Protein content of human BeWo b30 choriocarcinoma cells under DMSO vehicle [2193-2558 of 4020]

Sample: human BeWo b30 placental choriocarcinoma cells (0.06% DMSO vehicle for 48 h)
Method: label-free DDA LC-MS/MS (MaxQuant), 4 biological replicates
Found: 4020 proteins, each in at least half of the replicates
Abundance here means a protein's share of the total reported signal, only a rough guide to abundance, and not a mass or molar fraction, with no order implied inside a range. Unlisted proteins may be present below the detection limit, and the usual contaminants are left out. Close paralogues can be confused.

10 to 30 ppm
AAGAB (Alpha- and gamma-adaptin-binding protein p34)
ABCD3 (ATP-binding cassette sub-family D member 3)
ABCF2 (ATP-binding cassette sub-family F member 2)
ABHD10 (Palmitoyl-protein thioesterase ABHD10, mitochondrial)
ACADM (Medium-chain specific acyl-CoA dehydrogenase, mitochondrial)
ACBD6 (Acyl-CoA-binding domain-containing protein 6)
ACOT13 (Acyl-coenzyme A thioesterase 13)
ACSF2 (Medium-chain acyl-CoA ligase ACSF2, mitochondrial)
ACSL3 (Fatty acid CoA ligase Acsl3)
ADNP (Activity-dependent neuroprotector homeobox protein)
AFG3L2 (Mitochondrial inner membrane m-AAA protease component AFG3L2)
AKAP1 (A-kinase anchor protein 1, mitochondrial)
AKAP8L (A-kinase anchor protein 8-like)
ALDH16A1 (Aldehyde dehydrogenase family 16 member A1)
ALG2 (Alpha-1,3/1,6-mannosyltransferase ALG2)
ALPG (Alkaline phosphatase, germ cell type)
ANKRD17 (Ankyrin repeat domain-containing protein 17)
ANO6 (Anoctamin-6)
AP1M1 (AP-1 complex subunit mu-1)
AP2M1 (AP-2 complex subunit mu)
AP3S1 (AP-3 complex subunit sigma-1)
APOE (Apolipoprotein E)
ARFIP2 (Arfaptin-2)
ARHGEF7 (Rho guanine nucleotide exchange factor 7)
ARID3B (AT-rich interactive domain-containing protein 3B)
ARID4B (AT-rich interactive domain-containing protein 4B)
ARL6IP1 (ADP-ribosylation factor-like protein 6-interacting protein 1)
ARL6IP5 (PRA1 family protein 3)
ARL8B (ADP-ribosylation factor-like protein 8B)
ASDURF (ASNSD1 upstream open reading frame protein)
ATF2 (Cyclic AMP-dependent transcription factor ATF-2)
ATG4B (Cysteine protease ATG4B)
ATG5 (Autophagy protein 5)
ATP6AP1 (V-type proton ATPase subunit S1)
ATP6V1C2 (V-type proton ATPase subunit C 2)
ATRX (Transcriptional regulator ATRX)
AVEN (Cell death regulator Aven)
BACC1 (BPTF-associated chromatin complex component 1)
BCL10 (B-cell lymphoma/leukemia 10)
BIRC5 (Baculoviral IAP repeat-containing protein 5)
BIRC6 (Dual E2 ubiquitin-conjugating enzyme/E3 ubiquitin-protein ligase BIRC6)
BOLA1 (BolA-like protein 1)
BUD31 (Protein BUD31 homolog)
BYSL (Bystin)
C1orf122 (Uncharacterized protein C1orf122)
C5orf24 (UPF0461 protein C5orf24)
CAAP1 (Caspase activity and apoptosis inhibitor 1)
CAB39 (Calcium-binding protein 39)
CAB39L (Calcium-binding protein 39-like)
CASP6 (Caspase-6)
CBS (Cystathionine beta-synthase)
CD46 (Membrane cofactor protein)
CDC34 (Ubiquitin-conjugating enzyme E2 R1)
CDK11B (Cyclin-dependent kinase 11B)
CENPH (Centromere protein H)
CENPU (Centromere protein U)
CEP131 (Centrosomal protein of 131 kDa)
CHCHD2 (Coiled-coil-helix-coiled-coil-helix domain-containing protein 2)
CHLSN (Protein cholesin)
CLPB (Mitochondrial disaggregase)
CMC1 (COX assembly mitochondrial protein homolog)
CNOT1 (CCR4-NOT transcription complex subunit 1)
COA3 (Cytochrome c oxidase assembly factor 3 homolog, mitochondrial)
COMMD1 (COMM domain-containing protein 1)
COMMD8 (COMM domain-containing protein 8)
COPS5 (COP9 signalosome complex subunit 5)
COPS6 (COP9 signalosome complex subunit 6)
COPS7B (COP9 signalosome complex subunit 7b)
CORO7 (Coronin-7)
CPSF3 (Cleavage and polyadenylation specificity factor subunit 3)
CRELD2 (Protein disulfide isomerase CRELD2)
CSTF2T (Cleavage stimulation factor subunit 2 tau variant)
CTDP1 (RNA polymerase II subunit A C-terminal domain phosphatase)
CUL4B (Cullin-4B)
DBT (Lipoamide acyltransferase component of branched-chain alpha-keto acid dehydrogenase complex, mitochondrial)
DCXR (L-xylulose reductase)
DDX27 (Probable ATP-dependent RNA helicase DDX27)
DDX47 (Probable ATP-dependent RNA helicase DDX47)
DHX36 (ATP-dependent DNA/RNA helicase DHX36)
DHX38 (Pre-mRNA-splicing factor ATP-dependent RNA helicase PRP16)
DIABLO (Diablo IAP-binding mitochondrial protein)
DLGAP4 (Disks large-associated protein 4)
DNAAF2 (Protein kintoun)
DNAJC19 (Mitochondrial import inner membrane translocase subunit TIM14)
DNPH1 (5-hydroxymethyl-dUMP N-hydrolase)
DRAP1 (Dr1-associated corepressor)
ECE1 (Endothelin-converting enzyme 1)
ECPAS (Proteasome adapter and scaffold protein ECM29)
EHD1 (EH domain-containing protein 1)
EHMT1 (Histone-lysine N-methyltransferase EHMT1)
EIF4EBP1 (Eukaryotic translation initiation factor 4E-binding protein 1)
EIPR1 (EARP and GARP complex-interacting protein 1)
EMC8 (ER membrane protein complex subunit 8)
EMG1 (Ribosomal RNA small subunit methyltransferase NEP1)
EMILIN2 (EMILIN-2)
EPB41 (Protein 4.1)
EPS8L1 (Epidermal growth factor receptor kinase substrate 8-like protein 1)
ERAP1 (Endoplasmic reticulum aminopeptidase 1)
EXOSC4 (Exosome complex component RRP41)
FAM114A2 (Protein FAM114A2)
FAM83B (Protein FAM83B)
FBLL1 (RNA 2'-O-methyltransferase FBLL1)
FBXO22 (F-box only protein 22)
FDFT1 (Squalene synthase)
FKBP14 (Peptidyl-prolyl cis-trans isomerase FKBP14)
FKBP15 (FK506-binding protein 15)
FLOT2 (Flotillin-2)
FLVCR1 (Choline/ethanolamine transporter FLVCR1)
FLYWCH2 (FLYWCH family member 2)
FNBP4 (Formin-binding protein 4)
FOLR1 (Folate receptor alpha)
FOXJ3 (Forkhead box protein J3)
FOXO4 (Forkhead box protein O4)
FSAF1 (40S small subunit processome assembly factor 1)
G6PD (Glucose-6-phosphate 1-dehydrogenase)
GAA (Lysosomal alpha-glucosidase)
GAB1 (GRB2-associated-binding protein 1)
GABARAPL2 (Gamma-aminobutyric acid receptor-associated protein-like 2)
GALK1 (Galactokinase)
GALT (Galactose-1-phosphate uridylyltransferase)
GATAD2B (Transcriptional repressor p66-beta)
GBP2 (Guanylate-binding protein 2)
GFM1 (Elongation factor G, mitochondrial)
GGA3 (ADP-ribosylation factor-binding protein GGA3)
GINS2 (DNA replication complex GINS protein PSF2)
GLYR1 (Cytokine-like nuclear factor N-PAC)
GNAQ (Guanine nucleotide-binding protein G(q) subunit alpha)
GOLPH3L (Golgi phosphoprotein 3-like)
GPATCH11 (G patch domain-containing protein 11)
GPHN (Gephyrin)
GRWD1 (Glutamate-rich WD repeat-containing protein 1)
GSTM2 (Glutathione S-transferase Mu 2)
GTF2A1 (Transcription initiation factor IIA subunit 1)
GTF2E2 (Transcription initiation factor IIE subunit beta)
GTPBP4 (GTP-binding protein 4)
GUK1 (Guanylate kinase)
HOOK3 (Protein Hook homolog 3)
HSDL2 (Hydroxysteroid dehydrogenase-like protein 2)
HSPA14 (Heat shock 70 kDa protein 14)
HSPBP1 (Hsp70-binding protein 1)
IDH3B (Isocitrate dehydrogenase [NAD] subunit beta, mitochondrial)
IFT25 (Intraflagellar transport protein 25 homolog)
IQGAP2 (Ras GTPase-activating-like protein IQGAP2)
IRF2BP1 (Interferon regulatory factor 2-binding protein 1)
JCAD (Junctional cadherin 5-associated protein)
KIAA0319L (Dyslexia-associated protein KIAA0319-like protein)
KIF5C (Kinesin heavy chain isoform 5C)
KLHL6 (Kelch-like protein 6)
KMT2B (Histone-lysine N-methyltransferase 2B)
KPNA4 (Importin subunit alpha-3)
KRR1 (KRR1 small subunit processome component homolog)
KYAT3 (Kynurenine--oxoglutarate transaminase 3)
L1TD1 (LINE-1 type transposase domain-containing protein 1)
LACTB2 (Endoribonuclease LACTB2)
LARP4B (La-related protein 4B)
LGMN (Legumain)
LRWD1 (Leucine-rich repeat and WD repeat-containing protein 1)
LSM14A (Protein LSM14 homolog A)
LYAR (Cell growth-regulating nucleolar protein)
LZTFL1 (Leucine zipper transcription factor-like protein 1)
MACROD1 (ADP-ribose glycohydrolase MACROD1)
MAIP1 (m-AAA protease-interacting protein 1, mitochondrial)
MAP4K4 (Mitogen-activated protein kinase kinase kinase kinase 4)
MAP7D3 (MAP7 domain-containing protein 3)
MAZ (Myc-associated zinc finger protein)
ME2 (NAD-dependent malic enzyme, mitochondrial)
MED1 (Mediator of RNA polymerase II transcription subunit 1)
MED11 (Mediator of RNA polymerase II transcription subunit 11)
MED15 (Mediator of RNA polymerase II transcription subunit 15)
MED19 (Mediator of RNA polymerase II transcription subunit 19)
MED21 (Mediator of RNA polymerase II transcription subunit 21)
MED22 (Mediator of RNA polymerase II transcription subunit 22)
MED30 (Mediator of RNA polymerase II transcription subunit 30)
MED9 (Mediator of RNA polymerase II transcription subunit 9)
MEMO1 (Protein MEMO1)
METTL3 (N(6)-adenosine-methyltransferase catalytic subunit METTL3)
MGME1 (Mitochondrial genome maintenance exonuclease 1)
MGMT (Methylated-DNA--protein-cysteine methyltransferase)
MIA2 (Melanoma inhibitory activity protein 2)
MIEN1 (Migration and invasion enhancer 1)
MINPP1 (Multiple inositol polyphosphate phosphatase 1)
MIS18A (Protein Mis18-alpha)
MMP14 (Matrix metalloproteinase-14)
MRPL1 (Large ribosomal subunit protein uL1m)
MRPL13 (Large ribosomal subunit protein uL13m)
MRPL19 (Large ribosomal subunit protein bL19m)
MRPL30 (Large ribosomal subunit protein uL30m)
MRPL37 (Large ribosomal subunit protein mL37)
MRPL39 (Large ribosomal subunit protein mL39)
MRPL40 (Large ribosomal subunit protein mL40)
MRPL44 (Large ribosomal subunit protein mL44)
MRPL53 (Large ribosomal subunit protein mL53)
MRPS14 (Small ribosomal subunit protein uS14m)
MRPS18A (Large ribosomal subunit protein mL66)
MRPS9 (Small ribosomal subunit protein uS9m)
MVB12A (Multivesicular body subunit 12A)
MYDGF (Myeloid-derived growth factor)
NAA38 (N-alpha-acetyltransferase 38, NatC auxiliary subunit)
NACC1 (Nucleus accumbens-associated protein 1)
NCOA6 (Nuclear receptor coactivator 6)
NCOR2 (Nuclear receptor corepressor 2)
NDUFA12 (NADH dehydrogenase [ubiquinone] 1 alpha subcomplex subunit 12)
NDUFB1 (NADH dehydrogenase [ubiquinone] 1 beta subcomplex subunit 1)
NDUFB11 (NADH dehydrogenase [ubiquinone] 1 beta subcomplex subunit 11, mitochondrial)
NDUFS2 (NADH dehydrogenase [ubiquinone] iron-sulfur protein 2, mitochondrial)
NDUFV1 (NADH dehydrogenase [ubiquinone] flavoprotein 1, mitochondrial)
NDUFV3 (NADH dehydrogenase [ubiquinone] flavoprotein 3, mitochondrial)
NELFB (Negative elongation factor B)
NELFCD (Negative elongation factor C/D)
NGDN (Neuroguidin)
NHLRC2 (NHL repeat-containing protein 2)
NHSL1 (NHS-like protein 1)
NID1 (Nidogen-1)
NIPSNAP2 (Protein NipSnap homolog 2)
NOL8 (Nucleolar protein 8)
NSDHL (Sterol-4-alpha-carboxylate 3-dehydrogenase, decarboxylating)
NSL1 (Kinetochore-associated protein NSL1 homolog)
NUDT4 (Diphosphoinositol polyphosphate phosphohydrolase 2)
NUMB (Protein numb homolog)
NUP37 (Nucleoporin Nup37)
NUP88 (Nuclear pore complex protein Nup88)
OGDH (2-oxoglutarate dehydrogenase complex component E1)
OPA1 (Dynamin-like GTPase OPA1, mitochondrial)
OTUD6B (Deubiquitinase OTUD6B)
PALS1 (Protein PALS1)
PBRM1 (Protein polybromo-1)
PCF11 (Pre-mRNA cleavage complex 2 protein Pcf11)
PCLAF (PCNA-associated factor)
PDCD6 (Programmed cell death protein 6)
PDIA5 (Protein disulfide-isomerase A5)
PDRG1 (p53 and DNA damage-regulated protein 1)
PFKM (ATP-dependent 6-phosphofructokinase, muscle type)
PHIP (PH-interacting protein)
PITRM1 (Presequence protease, mitochondrial)
PKIB (cAMP-dependent protein kinase inhibitor beta)
PLEKHF1 (Pleckstrin homology domain-containing family F member 1)
PML (Protein PML)
POLR2H (DNA-directed RNA polymerases I, II, and III subunit RPABC3)
POMP (Proteasome maturation protein)
PPIC (Peptidyl-prolyl cis-trans isomerase C)
PPM1A (Protein phosphatase 1A)
PPP1CA (Serine/threonine-protein phosphatase PP1-alpha catalytic subunit)
PPP1R10 (Serine/threonine-protein phosphatase 1 regulatory subunit 10)
PPP1R12B (Protein phosphatase 1 regulatory subunit 12B)
PPP1R9B (Neurabin-2)
PPP2R5C (Serine/threonine-protein phosphatase 2A 56 kDa regulatory subunit gamma isoform)
PPP3CA (Protein phosphatase 3 catalytic subunit alpha)
PPP4C (Serine/threonine-protein phosphatase 4 catalytic subunit)
PPP4R3A (Serine/threonine-protein phosphatase 4 regulatory subunit 3A)
PRP4K (Serine/threonine-protein kinase PRP4 homolog)
PRPS1 (Ribose-phosphate pyrophosphokinase 1)
PSPH (Phosphoserine phosphatase)
PTBP3 (Polypyrimidine tract-binding protein 3)
PTCD3 (Small ribosomal subunit protein mS39)
PTGR2 (Prostaglandin reductase 2)
PTPN1 (Tyrosine-protein phosphatase non-receptor type 1)
PTPN12 (Tyrosine-protein phosphatase non-receptor type 12)
PYCR1 (Pyrroline-5-carboxylate reductase 1, mitochondrial)
QNG1 (Queuosine 5'-phosphate N-glycosylase/hydrolase)
RAB3GAP1 (Rab3 GTPase-activating protein catalytic subunit)
RAD21 (Double-strand-break repair protein rad21 homolog)
RALA (Ras-related protein Ral-A)
RANBP3 (Ran-binding protein 3)
RAP1GDS1 (Rap1 GTPase-GDP dissociation stimulator 1)
RAP2C (Ras-related protein Rap-2c)
RAVER1 (Ribonucleoprotein PTB-binding 1)
RBPMS (RNA-binding protein with multiple splicing)
RBX1 (E3 ubiquitin-protein ligase RBX1)
REPS1 (RalBP1-associated Eps domain-containing protein 1)
RHOC (Rho-related GTP-binding protein RhoC)
RIDA (2-iminobutanoate/2-iminopropanoate deaminase)
RIMOC1 (RAB7A-interacting MON1-CCZ1 complex subunit 1)
RNF126 (E3 ubiquitin-protein ligase RNF126)
RPA1 (Replication protein A 70 kDa DNA-binding subunit)
RPL35 (Large ribosomal subunit protein uL29)
RPL36 (Large ribosomal subunit protein eL36)
RSF1 (Remodeling and spacing factor 1)
RSL24D1 (Probable ribosome biogenesis protein RLP24)
RWDD4 (RWD domain-containing protein 4)
SAAL1 (Protein SAAL1)
SDC4 (Syndecan-4)
SEC23A (Protein transport protein Sec23A)
SELENOM (Selenoprotein M)
SGF29 (SAGA-associated factor 29)
SHMT1 (Serine hydroxymethyltransferase, cytosolic)
SIN3A (Paired amphipathic helix protein Sin3a)
SKA3 (Spindle and kinetochore-associated protein 3)
SLC12A2 (Solute carrier family 12 member 2)
SLC25A13 (Electrogenic aspartate/glutamate antiporter SLC25A13, mitochondrial)
SLC25A4 (ADP/ATP translocase 1)
SLC35A4 (SLC35A4 upstream open reading frame protein)
SLC39A10 (Zinc transporter ZIP10)
SLC44A2 (Choline transporter-like protein 2)
SLC4A7 (Sodium bicarbonate cotransporter 3)
SLC7A4 (Cationic amino acid transporter 4)
SLC9A1 (Sodium/hydrogen exchanger 1)
SMARCD2 (SWI/SNF-related matrix-associated actin-dependent regulator of chromatin subfamily D member 2)
SMYD2 (N-lysine methyltransferase SMYD2)
SMYD5 (Protein-lysine N-trimethyltransferase SMYD5)
SNRPD1 (Small nuclear ribonucleoprotein Sm D1)
SNRPF (Small nuclear ribonucleoprotein F)
SNX9 (Sorting nexin-9)
SOWAHC (Ankyrin repeat domain-containing protein SOWAHC)
SP1 (Transcription factor Sp1)
SP6 (Transcription factor Sp6)
SPCS1 (Signal peptidase complex subunit 1)
SRPK1 (SRSF protein kinase 1)
SSNA1 (Microtubule nucleation factor SSNA1)
STRN3 (Striatin-3)
STS (Steryl-sulfatase)
STX17 (Syntaxin-17)
SUPT6H (Transcription elongation factor SPT6)
TAF10 (Transcription initiation factor TFIID subunit 10)
TAX1BP3 (Tax1-binding protein 3)
TBC1D13 (TBC1 domain family member 13)
TCAF1 (TRPM8 channel-associated factor 1)
TFCP2 (Alpha-globin transcription factor CP2)
THOC2 (THO complex subunit 2)
TIPIN (TIMELESS-interacting protein)
TJAP1 (Tight junction-associated protein 1)
TM9SF4 (Transmembrane 9 superfamily member 4)
TMED1 (Transmembrane emp24 domain-containing protein 1)
TMED7 (Transmembrane emp24 domain-containing protein 7)
TMUB1 (Transmembrane and ubiquitin-like domain-containing protein 1)
TOMM22 (Mitochondrial import receptor subunit TOM22 homolog)
TOP2B (DNA topoisomerase 2-beta)
TOX4 (TOX high mobility group box family member 4)
TPBG (Trophoblast glycoprotein)
TRAF3IP3 (TRAF3-interacting JNK-activating modulator)
TRAFD1 (TRAF-type zinc finger domain-containing protein 1)
TRIOBP (TRIO and F-actin-binding protein)
TRNT1 (CCA tRNA nucleotidyltransferase 1, mitochondrial)
TSC22D1 (TSC22 domain family protein 1)
TSG101 (Tumor susceptibility gene 101 protein)
TSNAX (Translin-associated protein X)
TSSC4 (U5 small nuclear ribonucleoprotein TSSC4)
TTN (Titin)
TUBB4A (Tubulin beta-4A chain)
TXNL4A (Thioredoxin-like protein 4A)
UBA5 (Ubiquitin-like modifier-activating enzyme 5)
UBE2V2 (Ubiquitin-conjugating enzyme E2 variant 2)
UBR4 (E3 ubiquitin-protein ligase UBR4)
UCK2 (Uridine-cytidine kinase 2)
UHRF1 (E3 ubiquitin-protein ligase UHRF1)
UMPS (Uridine 5'-monophosphate synthase)
USF1 (Upstream stimulatory factor 1)
UTP15 (U3 small nucleolar RNA-associated protein 15 homolog)
UTP20 (Small subunit processome component 20 homolog)
UTRN (Utrophin)
VAMP2 (Vesicle-associated membrane protein 2)
VLDLR (Very low-density lipoprotein receptor)
VPS28 (Vacuolar protein sorting-associated protein 28 homolog)
WDR33 (pre-mRNA 3' end processing protein WDR33)
WDR5 (WD repeat-containing protein 5)
WDR70 (WD repeat-containing protein 70)
YRDC (Threonylcarbamoyl-AMP synthase)
YTHDF3 (YTH domain-containing family protein 3)
ZC3H13 (Zinc finger CCCH domain-containing protein 13)
ZFAND1 (AN1-type zinc finger protein 1)
ZFAND6 (AN1-type zinc finger protein 6)
ZFYVE16 (Zinc finger FYVE domain-containing protein 16)
ZNF148 (Zinc finger protein 148)
ZNF318 (Zinc finger protein 318)
ZNF787 (Zinc finger protein 787)
ZNG1A (Zinc-regulated GTPase metalloprotein activator 1A)
ZWINT (Outer kinetochore KNL1 complex subunit ZWINT)